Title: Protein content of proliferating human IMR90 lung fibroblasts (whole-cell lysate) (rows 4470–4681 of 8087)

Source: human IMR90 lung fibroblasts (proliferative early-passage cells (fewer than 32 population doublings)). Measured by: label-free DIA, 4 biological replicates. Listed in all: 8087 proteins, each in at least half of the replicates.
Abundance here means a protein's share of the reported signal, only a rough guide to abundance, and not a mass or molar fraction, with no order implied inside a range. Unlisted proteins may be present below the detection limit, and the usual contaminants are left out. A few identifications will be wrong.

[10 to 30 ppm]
  AAGAB (Alpha- and gamma-adaptin-binding protein p34)
  AAMDC (Mth938 domain-containing protein)
  ABHD6 (Monoacylglycerol lipase ABHD6)
  ABRAXAS2 (BRISC complex subunit Abraxas 2)
  ACBD6 (Acyl-CoA-binding domain-containing protein 6)
  ACTR8 (Actin-related protein 8)
  AKR1B10 (Aldo-keto reductase family 1 member B10)
  ALAD (Delta-aminolevulinic acid dehydratase)
  ANKRD44 (Serine/threonine-protein phosphatase 6 regulatory ankyrin repeat subunit B)
  ANO1 (Anoctamin-1)
  ARHGEF18 (Rho guanine nucleotide exchange factor 18)
  ATPAF1 (ATP synthase mitochondrial F1 complex assembly factor 1)
  B4GALT4 (Beta-1,4-galactosyltransferase 4)
  BABAM2 (BRISC and BRCA1-A complex member 2)
  BCKDK (Branched-chain alpha-ketoacid dehydrogenase kinase)
  BNIP1 (Vesicle transport protein SEC20)
  BUD23 (18S rRNA (guanine-N(7))-methyltransferase)
  C1GALT1C1 (C1GALT1-specific chaperone 1)
  C3 (Complement C3)
  CA12 (Carbonic anhydrase 12)
  CASP8 (Caspase-8)
  CCBE1 (Collagen and calcium-binding EGF domain-containing protein 1)
  CCDC9 (Coiled-coil domain-containing protein 9)
  CDC40 (Pre-mRNA-processing factor 17)
  CENPB (Major centromere autoantigen B)
  CEP290 (Centrosomal protein 290)
  CERCAM (Inactive glycosyltransferase 25 family member 3)
  CERT1 (Ceramide transfer protein)
  CHCHD4 (Mitochondrial intermembrane space import and assembly protein 40)
  CHD1 (Chromodomain-helicase-DNA-binding protein 1)
  CHD3 (Chromodomain-helicase-DNA-binding protein 3)
  CLN6 (Ceroid-lipofuscinosis neuronal protein 6)
  CNOT11 (CCR4-NOT transcription complex subunit 11)
  COG4 (Conserved oligomeric Golgi complex subunit 4)
  COL8A1 (Collagen alpha-1(VIII) chain)
  COPRS (Coordinator of PRMT5 and differentiation stimulator)
  COPZ2 (Coatomer subunit zeta-2)
  CPNE2 (Copine-2)
  DCAKD (Dephospho-CoA kinase domain-containing protein)
  DDI2 (Protein DDI1 homolog 2)
  DGAT1 (Diacylglycerol O-acyltransferase 1)
  DHRS1 (Dehydrogenase/reductase SDR family member 1)
  DHRSX (Polyprenol dehydrogenase)
  DIAPH3 (Protein diaphanous homolog 3)
  DKK3 (Dickkopf-related protein 3)
  DMXL1 (DmX-like protein 1)
  DNAJC15 (DnaJ homolog subfamily C member 15)
  DPAGT1 (UDP-N-acetylglucosamine--dolichyl-phosphate N-acetylglucosaminephosphotransferase)
  DPY19L4 (Probable C-mannosyltransferase DPY19L4)
  DUS3L (tRNA-dihydrouridine(47) synthase [NAD(P)(+)]-like)
  DUSP12 (Dual specificity protein phosphatase 12)
  DYM (Dymeclin)
  EIF1AD (Probable RNA-binding protein EIF1AD)
  EIF2D (Eukaryotic translation initiation factor 2D)
  ELP4 (Elongator complex protein 4)
  EML1 (Echinoderm microtubule-associated protein-like 1)
  EPHB4 (Ephrin type-B receptor 4)
  ERG28 (Ergosterol biosynthetic protein 28 homolog)
  EXT1 (Exostosin-1)
  FBXO30 (F-box only protein 30)
  FCHO2 (F-BAR domain only protein 2)
  FNBP1L (Formin-binding protein 1-like)
  GABPB1 (GA-binding protein subunit beta-1)
  GADD45GIP1 (Large ribosomal subunit protein mL64)
  GALK2 (N-acetylgalactosamine kinase)
  GORASP1 (Golgi reassembly-stacking protein 1)
  H1-4 (Histone H1.4)
  HAS2 (Hyaluronan synthase 2)
  HCCS (Holocytochrome c-type synthase)
  HCFC2 (Host cell factor 2)
  HELZ2 (3'-5' exoribonuclease HELZ2)
  HRAS (GTPase HRas)
  HSD17B7 (3-keto-steroid reductase/17-beta-hydroxysteroid dehydrogenase 7)
  HYCC1 (Hyccin)
  IFT27 (Intraflagellar transport protein 27 homolog)
  IL17RA (Interleukin-17 receptor A)
  INPP5A (Inositol polyphosphate-5-phosphatase A)
  ISYNA1 (Inositol-3-phosphate synthase 1)
  ITSN1 (Intersectin-1)
  ITSN2 (Intersectin-2)
  KIF15 (Kinesin-like protein KIF15)
  KIFC1 (Kinesin-like protein KIFC1)
  KIN (DNA/RNA-binding protein KIN17)
  KNOP1 (Lysine-rich nucleolar protein 1)
  LDAH (Lipid droplet-associated hydrolase)
  LRCH4 (Leucine-rich repeat and calponin homology domain-containing protein 4)
  LRWD1 (Leucine-rich repeat and WD repeat-containing protein 1)
  LUC7L3 (Luc7-like protein 3)
  LYSMD2 (LysM and putative peptidoglycan-binding domain-containing protein 2)
  MANBA (Beta-mannosidase)
  MBOAT2 (Membrane-bound glycerophospholipid O-acyltransferase 2)
  MIA3 (Transport and Golgi organization protein 1 homolog)
  MMP2 (72 kDa type IV collagenase)
  MORC3 (MORC family CW-type zinc finger protein 3)
  MOXD1 (DBH-like monooxygenase protein 1)
  MRPS25 (Small ribosomal subunit protein mS25)
  MSRB2 (Methionine-R-sulfoxide reductase B2, mitochondrial)
  NAA20 (N-alpha-acetyltransferase 20)
  NAA30 (N-alpha-acetyltransferase 30)
  NCKIPSD (NCK-interacting protein with SH3 domain)
  NDC1 (Nucleoporin NDC1)
  NELFE (Negative elongation factor E)
  NGDN (Neuroguidin)
  NIT1 (Deaminated glutathione amidase)
  NPC1 (NPC intracellular cholesterol transporter 1)
  NQO1 (NAD(P)H dehydrogenase [quinone] 1)
  NT5DC1 (5'-nucleotidase domain-containing protein 1)
  NTM (Neurotrimin)
  NUDT16 (U8 snoRNA-decapping enzyme)
  NUDT19 (Acyl-coenzyme A diphosphatase NUDT19)
  OARD1 (ADP-ribose glycohydrolase OARD1)
  ODR4 (Protein odr-4 homolog)
  ORC2 (Origin recognition complex subunit 2)
  ORMDL1 (ORM1-like protein 1)
  PALS1 (Protein PALS1)
  PDK1 ([Pyruvate dehydrogenase (acetyl-transferring)] kinase isozyme 1, mitochondrial)
  PEDS1 (Plasmanylethanolamine desaturase 1)
  PHACTR4 (Phosphatase and actin regulator 4)
  PLEKHB2 (Pleckstrin homology domain containing B2)
  PLEKHF1 (Pleckstrin homology domain-containing family F member 1)
  PPCS (Phosphopantothenate--cysteine ligase)
  PRKCD (Protein kinase C delta type)
  PTGR2 (Prostaglandin reductase 2)
  PUM2 (Pumilio homolog 2)
  RABGAP1L (Rab GTPase-activating protein 1-like)
  RBM7 (RNA-binding protein 7)
  RCOR1 (REST corepressor 1)
  RETREG2 (Reticulophagy regulator 2)
  RFLNB (Refilin-B)
  RICTOR (Rapamycin-insensitive companion of mTOR)
  RIGI (Antiviral innate immune response receptor RIG-I)
  RSF1 (Remodeling and spacing factor 1)
  RUNX1 (Runt-related transcription factor 1)
  SBF2 (Myotubularin-related protein 13)
  SBNO1 (Protein strawberry notch homolog 1)
  SCAF4 (SR-related and CTD-associated factor 4)
  SELENOF (Selenoprotein F)
  SEMA3A (Semaphorin-3A)
  SETD2 (Histone-lysine N-methyltransferase SETD2)
  SIRT1 (NAD-dependent protein deacetylase sirtuin-1)
  SLC22A17 (Solute carrier family 22 member 17)
  SLC35A4 (SLC35A4 upstream open reading frame protein)
  SLC5A3 (Sodium/myo-inositol cotransporter)
  SLC67A1 (Solute carrier family 67 member A1)
  SLC8A1 (Sodium/calcium exchanger 1)
  SLC9A1 (Sodium/hydrogen exchanger 1)
  SNAPIN (SNARE-associated protein Snapin)
  SPC25 (Kinetochore protein Spc25)
  SRR (Serine racemase)
  SSU72 (RNA polymerase II subunit A C-terminal domain phosphatase SSU72)
  STAU2 (Double-stranded RNA-binding protein Staufen homolog 2)
  STX2 (Syntaxin-2)
  SUGP1 (SURP and G-patch domain-containing protein 1)
  SYNGR2 (Synaptogyrin-2)
  TACC3 (Transforming acidic coiled-coil-containing protein 3)
  TBC1D10A (TBC1 domain family member 10A)
  TBX2 (T-box transcription factor TBX2)
  TCF12 (Transcription factor 12)
  TCP11L1 (T-complex protein 11-like protein 1)
  TEX264 (Testis-expressed protein 264)
  TMEM131 (Transmembrane protein 131)
  TMEM179B (Transmembrane protein 179B)
  TMEM230 (Transmembrane protein 230)
  TNIP1 (TNFAIP3-interacting protein 1)
  TOX4 (TOX high mobility group box family member 4)
  TPST2 (Protein-tyrosine sulfotransferase 2)
  TRABD (TraB domain-containing protein)
  TRAPPC11 (Trafficking protein particle complex subunit 11)
  TRAPPC13 (Trafficking protein particle complex subunit 13)
  TSC1 (Hamartin)
  TSPYL1 (Testis-specific Y-encoded-like protein 1)
  TTC21B (Tetratricopeptide repeat protein 21B)
  TUBGCP3 (Gamma-tubulin complex component 3)
  UBAC1 (Ubiquitin-associated domain-containing protein 1)
  UBASH3A (Ubiquitin-associated and SH3 domain-containing protein A)
  UBE2T (Ubiquitin-conjugating enzyme E2 T)
  UHRF2 (E3 ubiquitin-protein ligase UHRF2)
  UNC119B (Protein unc-119 homolog B)
  USP34 (Ubiquitin carboxyl-terminal hydrolase 34)
  VIRMA (Protein virilizer homolog)
  WDR55 (WD repeat-containing protein 55)
  WDR7 (WD repeat-containing protein 7)
  WRNIP1 (ATPase WRNIP1)
  WWTR1 (WW domain-containing transcription regulator protein 1)
  XPNPEP3 (Xaa-Pro aminopeptidase 3)
  ZBTB21 (Zinc finger and BTB domain-containing protein 21)
  ZBTB8OS (Protein archease)
  ZEB1 (Zinc finger E-box-binding homeobox 1)
  ZNF318 (Zinc finger protein 318)
  ZYG11B (Protein zyg-11 homolog B)

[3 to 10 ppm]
  ABCB7 (Iron-sulfur clusters transporter ABCB7, mitochondrial)
  ASAP2 (Arf-GAP with SH3 domain, ANK repeat and PH domain-containing protein 2)
  CABIN1 (Calcineurin-binding protein cabin-1)
  CHD1L (Chromodomain-helicase-DNA-binding protein 1-like)
  COMMD1 (COMM domain-containing protein 1)
  CWC27 (Spliceosome-associated protein CWC27 homolog)
  DMXL2 (Dmx like 2)
  EMILIN1 (EMILIN-1)
  EXTL2 (Exostosin-like 2)
  FYN (Tyrosine-protein kinase Fyn)
  NDFIP2 (NEDD4 family-interacting protein 2)
  NFIX (Nuclear factor 1 X-type)
  NISCH (Nischarin)
  PPP1R12C (Protein phosphatase 1 regulatory subunit 12C)
  RALBP1 (RalA-binding protein 1)
  SAMD4B (Protein Smaug homolog 2)
  SYDE1 (Rho GTPase-activating protein SYDE1)
  TMEM209 (Transmembrane protein 209)
  TRIM22 (E3 ubiquitin-protein ligase TRIM22)
  TSC2 (Tuberin)
  UBE2B (Ubiquitin-conjugating enzyme E2 B)
  VTI1A (Vesicle transport through interaction with t-SNAREs homolog 1A)